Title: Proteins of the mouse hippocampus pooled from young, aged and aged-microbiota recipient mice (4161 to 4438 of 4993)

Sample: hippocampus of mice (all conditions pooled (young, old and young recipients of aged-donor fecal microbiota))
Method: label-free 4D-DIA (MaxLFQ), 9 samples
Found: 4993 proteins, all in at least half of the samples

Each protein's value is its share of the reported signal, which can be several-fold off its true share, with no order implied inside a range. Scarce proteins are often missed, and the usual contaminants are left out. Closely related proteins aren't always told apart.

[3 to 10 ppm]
gene name,accession,name
Abca5,Q8K448,Cholesterol transporter ABCA5
Abhd17c,Q8VCV1,Alpha/beta hydrolase domain-containing protein 17C
Ablim3,Q69ZX8,Actin-binding LIM protein 3
Acad11,Q80XL6,Acyl-CoA dehydrogenase family member 11
Adgrl2,Q8JZZ7,Adhesion G protein-coupled receptor L2
Agbl4,Q09LZ8,Cytosolic carboxypeptidase 6
Ago3,Q8CJF9,Protein argonaute-3
Agps,Q8C0I1,"Alkyldihydroxyacetonephosphate synthase, peroxisomal"
Akap8,Q9DBR0,A-kinase anchor protein 8
Aktip,Q64362,AKT-interacting protein
Alg1,Q921Q3,Chitobiosyldiphosphodolichol beta-mannosyltransferase
Alg11,Q3TZM9,"GDP-Man:Man(3)GlcNAc(2)-PP-Dol alpha-1,2-mannosyltransferase"
Amdhd2,Q8JZV7,N-acetylglucosamine-6-phosphate deacetylase
Amn1,B8JKV0,Protein AMN1 homolog
Amt,Q8CFA2,"Aminomethyltransferase, mitochondrial"
Anapc7,Q9WVM3,Anaphase-promoting complex subunit 7
Ankib1,Q6ZPS6,Ankyrin repeat and IBR domain-containing protein 1
Ankrd13a,Q80UP5,Ankyrin repeat domain-containing protein 13A
Ankrd13d,Q6PD24,Ankyrin repeat domain-containing protein 13D
Ankrd40,Q5SUE8,Ankyrin repeat domain-containing protein 40
Arap2,Q8BZ05,"Arf-GAP with Rho-GAP domain, ANK repeat and PH domain-containing protein 2"
Arhgap27,A2AB59,Rho GTPase-activating protein 27
Arvcf,P98203,Splicing regulator ARVCF
Atg101,Q9D8Z6,Autophagy-related protein 101
Atg2a,Q6P4T0,Autophagy-related protein 2 homolog A
Atp11a,P98197,Phospholipid-transporting ATPase IH
Atp11b,Q6DFW5,Phospholipid-transporting ATPase IF
Atp12a,Q9Z1W8,Potassium-transporting ATPase alpha chain 2
Azi2,Q9QYP6,5-azacytidine-induced protein 2
B4gat1,Q8BWP8,"Beta-1,4-glucuronyltransferase 1"
Bicd1,Q8BR07,Protein bicaudal D homolog 1
Bicd2,Q921C5,Protein bicaudal D homolog 2
Bloc1s4,Q8VED2,Biogenesis of lysosome-related organelles complex 1 subunit 4
Bltp2,Q5SYL3,Bridge-like lipid transfer protein family member 2
Bod1l,E9Q6J5,Biorientation of chromosomes in cell division protein 1-like 1
Bud31,Q6PGH1,Protein BUD31 homolog
C4b,P01029,Complement C4-B
Ca10,P61215,Carbonic anhydrase-related protein 10
Cabp1,Q9JLK7,Calcium-binding protein 1
Cacnb2,Q8CC27,Voltage-dependent L-type calcium channel subunit beta-2
Capn7,Q9R1S8,Calpain-7
Carmil3,Q3UFQ8,"Capping protein, Arp2/3 and myosin-I linker protein 3"
Castor2,Q8CAB8,Cytosolic arginine sensor for mTORC1 subunit 2
Ccdc85c,E9Q6B2,Coiled-coil domain-containing protein 85C
Ccdc92,Q8VDN4,Coiled-coil domain-containing protein 92
Ccm2,Q8K2Y9,Cerebral cavernous malformations protein 2 homolog
Ccn3,Q64299,CCN family member 3
Ccp110,Q7TSH4,Centriolar coiled-coil protein of 110 kDa
Cdc37l1,Q9CZP7,Hsp90 co-chaperone Cdc37-like 1
Cfh,P06909,Complement factor H
Cggbp1,Q8BHG9,CGG triplet repeat-binding protein 1
Clcc1,Q99LI2,Chloride channel CLIC-like protein 1
Cnot11,Q9CWN7,CCR4-NOT transcription complex subunit 11
Cnot2,Q8C5L3,CCR4-NOT transcription complex subunit 2
Cox15,Q8BJ03,Heme A synthase COX15
Cox17,P56394,Cytochrome c oxidase copper chaperone
Cp,Q61147,Ceruloplasmin
Cpsf3,Q9QXK7,Cleavage and polyadenylation specificity factor subunit 3
Crot,Q9DC50,Peroxisomal carnitine O-octanoyltransferase
Crtc2,Q3U182,CREB-regulated transcription coactivator 2
Cstf1,Q99LC2,Cleavage stimulation factor subunit 1
Cstpp1,Q8BHR8,Centriolar satellite-associated tubulin polyglutamylase complex regulator 1
Ctdp1,Q7TSG2,RNA polymerase II subunit A C-terminal domain phosphatase
Cth,Q8VCN5,Cystathionine gamma-lyase
Ctnna3,Q65CL1,Catenin alpha-3
Cul9,Q80TT8,Cullin-9
Dhps,Q3TXU5,Deoxyhypusine synthase
Dhx57,Q6P5D3,Putative ATP-dependent RNA helicase DHX57
Dido1,Q8C9B9,Death-inducer obliterator 1
Disp2,Q8CIP5,Protein dispatched homolog 2
Dkc1,Q9ESX5,H/ACA ribonucleoprotein complex subunit DKC1
Dnajc10,Q9DC23,DnaJ homolog subfamily C member 10
Dnajc2,P54103,DnaJ homolog subfamily C member 2
Dstyk,Q6XUX1,Dual serine/threonine and tyrosine protein kinase
Eeig1,Q78T81,Early estrogen-induced gene 1 protein
Egln1,Q91YE3,Egl nine homolog 1
Eif2d,Q61211,Eukaryotic translation initiation factor 2D
Eif4enif1,Q9EST3,Eukaryotic translation initiation factor 4E transporter
Elapor2,Q3UZV7,Endosome/lysosome-associated apoptosis and autophagy regulator family member 2
Enpp1,P06802,Ectonucleotide pyrophosphatase/phosphodiesterase family member 1
Enpp5,Q9EQG7,Ectonucleotide pyrophosphatase/phosphodiesterase family member 5
Epb42,P49222,Protein 4.2
Ephb1,Q8CBF3,Ephrin type-B receptor 1
Ergic3,Q9CQE7,Endoplasmic reticulum-Golgi intermediate compartment protein 3
Evi5,P97366,Ecotropic viral integration site 5 protein
Exosc4,Q921I9,Exosome complex component RRP41
Fdft1,P53798,Squalene synthase
Fgd1,P52734,"FYVE, RhoGEF and PH domain-containing protein 1"
Fgd4,Q91ZT5,"FYVE, RhoGEF and PH domain-containing protein 4"
Frg1,P97376,Protein FRG1
Gabrd,P22933,Gamma-aminobutyric acid receptor subunit delta
Gba1,P17439,Lysosomal acid glucosylceramidase
Gdpd5,Q640M6,Glycerophosphodiester phosphodiesterase domain-containing protein 5
Ggt1,Q60928,Glutathione hydrolase 1 proenzyme
Gjc2,Q8BQU6,Gap junction gamma-2 protein
Gla,P51569,Alpha-galactosidase A
Golga4,Q91VW5,Golgin subfamily A member 4
Gpld1,O70362,Phosphatidylinositol-glycan-specific phospholipase D
Gsg1l,D3Z7H4,Germ cell-specific gene 1-like protein
Hars2,Q99KK9,"Histidine--tRNA ligase, mitochondrial"
Hcls1,P49710,Hematopoietic lineage cell-specific protein
Hcn3,O88705,Potassium/sodium hyperpolarization-activated cyclic nucleotide-gated channel 3
Herc2,Q4U2R1,E3 ubiquitin-protein ligase HERC2
Hs1bp3,Q3TC93,HCLS1-binding protein 3
Hscb,Q8K3A0,Iron-sulfur cluster co-chaperone protein HscB
Hspb8,Q9JK92,Heat shock protein beta-8
Ig,P06330,Ig heavy chain V region AC38 205.12
Igbp1,Q61249,Immunoglobulin-binding protein 1
Igsf3,Q6ZQA6,Immunoglobulin superfamily member 3
Ikbkb,O88351,Inhibitor of nuclear factor kappa-B kinase subunit beta
Il33,Q8BVZ5,Interleukin-33
Inmt,P40936,Indolethylamine N-methyltransferase
Ints11,Q9CWS4,Integrator complex subunit 11
Ip6k1,Q6PD10,Inositol hexakisphosphate kinase 1
Ipo13,Q8K0C1,Importin-13
Irf2bp1,Q8R3Y8,Interferon regulatory factor 2-binding protein 1
Itgb2,P11835,Integrin beta-2
Itgb5,O70309,Integrin beta-5
Iws1,Q8C1D8,Protein IWS1 homolog
Kcnh7,Q9ER47,Voltage-gated inwardly rectifying potassium channel KCNH7
Kcnj13,P86046,Inward rectifier potassium channel 13
Kctd3,Q8BFX3,BTB/POZ domain-containing protein KCTD3
Keap1,Q9Z2X8,Kelch-like ECH-associated protein 1
Klhl22,Q99JN2,Kelch-like protein 22
Krit1,Q6S5J6,Krev interaction trapped protein 1
Lama1,P19137,Laminin subunit alpha-1
Lama5,Q61001,Laminin subunit alpha-5
Large1,Q9Z1M7,Xylosyl- and glucuronyltransferase LARGE1
Ldb1,P70662,LIM domain-binding protein 1
Leo1,Q5XJE5,RNA polymerase-associated protein LEO1
Lrp8,Q924X6,Low-density lipoprotein receptor-related protein 8
Lrrc8d,Q8BGR2,Volume-regulated anion channel subunit LRRC8D
Lztr1,Q9CQ33,Leucine-zipper-like transcriptional regulator 1
Man1b1,A2AJ15,"Endoplasmic reticulum mannosyl-oligosaccharide 1,2-alpha-mannosidase"
Man2b1,O09159,Lysosomal alpha-mannosidase
Map3k12,Q60700,Mitogen-activated protein kinase kinase kinase 12
Map4k2,Q61161,Mitogen-activated protein kinase kinase kinase kinase 2
Mapk8ip2,Q9ERE9,C-Jun-amino-terminal kinase-interacting protein 2
Mbd2,Q9Z2E1,Methyl-CpG-binding domain protein 2
Megf10,Q6DIB5,Multiple epidermal growth factor-like domains protein 10
Megf8,P60882,Multiple epidermal growth factor-like domains protein 8
Mettl13,Q91YR5,eEF1A lysine and N-terminal methyltransferase
Mettl16,Q9CQG2,RNA N(6)-adenosine-methyltransferase METTL16
Mief1,Q8BGV8,Mitochondrial dynamics protein MID51
Mkln1,O89050,Muskelin
Mme,Q61391,Neprilysin
Mon1a,Q6PDG8,Vacuolar fusion protein MON1 homolog A
Mrpl23,O35972,Large ribosomal subunit protein uL23m
Mrpl32,Q9DCI9,Large ribosomal subunit protein bL32m
Mrpl9,Q99N94,Large ribosomal subunit protein bL9m
Mrps24,Q9CQV5,Small ribosomal subunit protein uS3m
Mtm1,Q9Z2C5,Myotubularin
Mul1,Q8VCM5,Mitochondrial ubiquitin ligase activator of NFKB 1
Mvd,Q99JF5,Diphosphomevalonate decarboxylase
Mybbp1a,Q7TPV4,Myb-binding protein 1A
N4bp3,Q8C7U1,NEDD4-binding protein 3
Naaa,Q9D7V9,N-acylethanolamine-hydrolyzing acid amidase
Ncor2,Q9WU42,Nuclear receptor corepressor 2
Nelfb,Q8C4Y3,Negative elongation factor B
Neto2,Q8BNJ6,Neuropilin and tolloid-like protein 2
Nf2,P46662,Merlin
Nmt1,O70310,Glycylpeptide N-tetradecanoyltransferase 1
Nr2f1,Q60632,COUP transcription factor 1
Nrf1,Q9WU00,Nuclear respiratory factor 1
Nrip2,Q9JHR9,Nuclear receptor-interacting protein 2
Nub1,P54729,NEDD8 ultimate buster 1
Nup50,Q9JIH2,Nuclear pore complex protein Nup50
Nxph3,Q91VX5,Neurexophilin-3
Os9,Q8K2C7,Protein OS-9
Pank1,Q8K4K6,Pantothenate kinase 1
Parg,O88622,Poly(ADP-ribose) glycohydrolase
Parp12,Q8BZ20,Protein mono-ADP-ribosyltransferase PARP12
Pcm1,Q9R0L6,Pericentriolar material 1 protein
Pde8a,O88502,"High affinity cAMP-specific and IBMX-insensitive 3',5'-cyclic phosphodiesterase 8A"
Pdlim7,Q3TJD7,PDZ and LIM domain protein 7
Pds5a,Q6A026,Sister chromatid cohesion protein PDS5 homolog A
Pdzd11,Q9CZG9,PDZ domain-containing protein 11
Pelo,Q80X73,Protein pelota homolog
Pgm5,Q8BZF8,Phosphoglucomutase-like protein 5
Phax,Q9JJT9,Phosphorylated adapter RNA export protein
Phkg2,Q9DB30,"Phosphorylase b kinase gamma catalytic chain, liver/testis isoform"
Pih1d1,Q9CQJ2,PIH1 domain-containing protein 1
Pik3c2a,Q61194,Phosphatidylinositol 4-phosphate 3-kinase C2 domain-containing subunit alpha
Pisd,Q8BSF4,"Phosphatidylserine decarboxylase proenzyme, mitochondrial"
Pitpnm3,Q3UHE1,Membrane-associated phosphatidylinositol transfer protein 3
Pja1,O55176,E3 ubiquitin-protein ligase Praja-1
Pld2,P97813,Phospholipase D2
Plekhb2,Q9QZC7,Pleckstrin homology domain-containing family B member 2
Plekhm2,Q80TQ5,Pleckstrin homology domain-containing family M member 2
Plpp4,Q0VBU9,Phospholipid phosphatase 4
Pnkp,Q9JLV6,Bifunctional polynucleotide phosphatase/kinase
Polr2a,P08775,DNA-directed RNA polymerase II subunit RPB1
Polr2g,P62488,DNA-directed RNA polymerase II subunit RPB7
Ppcs,Q8VDG5,Phosphopantothenate--cysteine ligase
Ppie,Q9QZH3,Peptidyl-prolyl cis-trans isomerase E
Ppip5k2,Q6ZQB6,Inositol hexakisphosphate and diphosphoinositol-pentakisphosphate kinase 2
Ppm1g,Q61074,Protein phosphatase 1G
Prex2,Q3LAC4,"Phosphatidylinositol 3,4,5-trisphosphate-dependent Rac exchanger 2 protein"
Prom1,O54990,Prominin-1
Ptpn12,P35831,Tyrosine-protein phosphatase non-receptor type 12
Ptpru,B1AUH1,Receptor-type tyrosine-protein phosphatase U
Pygl,Q9ET01,"Glycogen phosphorylase, liver form"
Rabl2,E9Q9D5,Rab-like protein 2A
Rmc1,Q8VC42,Regulator of MON1-CCZ1 complex
Rnf121,Q8R1Z9,E3 ubiquitin ligase Rnf121
Rnf20,Q5DTM8,E3 ubiquitin-protein ligase BRE1A
Rnf34,Q99KR6,E3 ubiquitin-protein ligase RNF34
Rp2,Q9EPK2,Protein XRP2
Rpap3,Q9D706,RNA polymerase II-associated protein 3
Rprd1a,Q8VDS4,Regulation of nuclear pre-mRNA domain-containing protein 1A
Rps6kb1,Q8BSK8,Ribosomal protein S6 kinase beta-1
Rragd,Q7TT45,Ras-related GTP-binding protein D
Rrp1,P56183,Ribosomal RNA processing protein 1 homolog A
Rtn4r,Q99PI8,Reticulon-4 receptor
Rtn4rl1,Q8K0S5,Reticulon-4 receptor-like 1
Samd4b,Q80XS6,Protein Smaug homolog 2
Samhd1,Q60710,Deoxynucleoside triphosphate triphosphohydrolase SAMHD1
Scly,Q9JLI6,Selenocysteine lyase
Septin10,Q8C650,Septin-10
Sergef,Q80YD6,Secretion-regulating guanine nucleotide exchange factor
Sgpl1,Q8R0X7,Sphingosine-1-phosphate lyase 1
Sh3pxd2a,O89032,SH3 and PX domain-containing protein 2A
Shc2,Q8BMC3,SHC-transforming protein 2
Slc16a7,O70451,Monocarboxylate transporter 2
Slc25a16,Q8C0K5,Solute carrier family 25 member 16
Sltm,Q8CH25,SAFB-like transcription modulator
Smarca2,Q6DIC0,SWI/SNF-related matrix-associated actin-dependent regulator of chromatin subfamily A member 2
Snx14,Q8BHY8,Sorting nexin-14
Snx9,Q91VH2,Sorting nexin-9
Specc1l,Q2KN98,Cytospin-A
Spry4,Q9WTP2,Protein sprouty homolog 4
Srsf9,Q9D0B0,Serine/arginine-rich splicing factor 9
Srxn1,Q9D975,Sulfiredoxin-1
Ssh2,Q5SW75,Protein phosphatase Slingshot homolog 2
Steap3,Q8CI59,Metalloreductase STEAP3
Stx18,Q8VDS8,Syntaxin-18
Sugp1,Q8CH02,SURP and G-patch domain-containing protein 1
Synj2,Q9D2G5,Synaptojanin-2
Synj2bp,Q9D6K5,Synaptojanin-2-binding protein
Sytl2,Q99N50,Synaptotagmin-like protein 2
Tacc2,Q9JJG0,Transforming acidic coiled-coil-containing protein 2
Taok3,Q8BYC6,Serine/threonine-protein kinase TAO3
Tarbp2,P97473,RISC-loading complex subunit TARBP2
Tbcel,Q8C5W3,Tubulin-specific chaperone cofactor E-like protein
Tbkbp1,A2A9T0,TANK-binding kinase 1-binding protein 1
Tcaf1,Q8BNE1,TRPM8 channel-associated factor 1
Tdrp,Q8C5P7,Testis development-related protein
Thoc3,Q8VE80,THO complex subunit 3
Timm21,Q8CCM6,Mitochondrial import inner membrane translocase subunit Tim21
Tinagl1,Q99JR5,Tubulointerstitial nephritis antigen-like
Tnk2,O54967,Activated CDC42 kinase 1
Tns2,Q8CGB6,Tensin-2
Triap1,Q9D8Z2,TP53-regulated inhibitor of apoptosis 1
Trmu,Q9DAT5,Mitochondrial tRNA-specific 2-thiouridylase 1
Tspyl4,Q8VD63,Testis-specific Y-encoded-like protein 4
Ttc5,Q99LG4,Tetratricopeptide repeat protein 5
Tubgcp3,P58854,Gamma-tubulin complex component 3
Ubr2,Q6WKZ8,E3 ubiquitin-protein ligase UBR2
Ubxn2b,Q0KL01,UBX domain-containing protein 2B
Ufsp2,Q99K23,Ufm1-specific protease 2
Ulk1,O70405,Serine/threonine-protein kinase ULK1
Ulk3,Q3U3Q1,Serine/threonine-protein kinase ULK3
Unc79,Q0KK59,Protein unc-79 homolog
Upf2,A2AT37,Regulator of nonsense transcripts 2
Upp1,P52624,Uridine phosphorylase 1
Usp46,P62069,Ubiquitin carboxyl-terminal hydrolase 46
Uty,P79457,Histone demethylase UTY
Washc1,Q8VDD8,WASH complex subunit 1
Wdr59,Q8C0M0,GATOR2 complex protein WDR59
Wwc1,Q5SXA9,Protein KIBRA
Wwp2,Q9DBH0,NEDD4-like E3 ubiquitin-protein ligase WWP2
Xpo6,Q924Z6,Exportin-6
Xrcc5,P27641,X-ray repair cross-complementing protein 5
Zc3h14,Q8BJ05,Zinc finger CCCH domain-containing protein 14
Zc3h18,Q0P678,Zinc finger CCCH domain-containing protein 18
Zdhhc14,Q8BQQ1,Palmitoyltransferase ZDHHC14
Zdhhc8,Q5Y5T5,Palmitoyltransferase ZDHHC8
Zmat2,Q9CPW7,Zinc finger matrin-type protein 2